Title: Zymomonas mobilis ZMO1207, Nitrilase/cyanide hydratase and apolipoprotein N-acyltransferase

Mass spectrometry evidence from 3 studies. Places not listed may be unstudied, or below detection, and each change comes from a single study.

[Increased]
• cell pellets of Zymomonas mobilis ZM4 expressing Caulobacter crescentus glycosyl hydrolase GH3; cellobiose-adapted growth vs glucose growth: 5.3x (n=3)
• cell pellets of Zymomonas mobilis ZM4 expressing Caulobacter crescentus glycosyl hydrolase GH3; sucrose-adapted growth vs glucose growth: 1.7x (n=3)
• Zymomonas mobilis ZM4 cells grown in rich medium with glucose; aerobic vs anaerobic growth, rich medium, growth phase: 1.6x (n=3)
• Zymomonas mobilis ZM4 cultures grown anaerobically; 25% hydrolysate vs minimal medium: 1.5x (n=3)
• Zymomonas mobilis ZM4 cultures grown anaerobically; 100% hydrolysate vs minimal medium: 1.7x (n=3)
• Zymomonas mobilis ZM4 cultures grown anaerobically; 0.15 M isobutanol vs untreated minimal medium: 1.5x (n=4)

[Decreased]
• Zymomonas mobilis ZM4 cells grown in minimal medium with glucose vs Zymomonas mobilis ZM4 cells grown in rich medium with glucose; minimal vs rich medium, anaerobic, growth phase: 16x (n=3)
• Zymomonas mobilis ZM4 cells grown in minimal medium with glucose vs Zymomonas mobilis ZM4 cells grown in rich medium with glucose; minimal vs rich medium, anaerobic, stationary phase: 11x (n=3)